TGGT1_249030 (endonuclease/exonuclease/phosphatase family protein), Toxoplasma gondii

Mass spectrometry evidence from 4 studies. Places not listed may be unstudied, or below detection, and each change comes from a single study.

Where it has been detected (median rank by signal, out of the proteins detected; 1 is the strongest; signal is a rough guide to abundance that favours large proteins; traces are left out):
- cultured cells | rank 930 of 2600 (1 study)
- tachyzoites | rank 1300 of 4400 (3 studies, 1000 to 1500)

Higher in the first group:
- iron depletion (deferoxamine) vs control, in Toxoplasma gondii GT1 tachyzoites purified from infected human foreskin fibroblast cultures: 2.4-fold (n=3)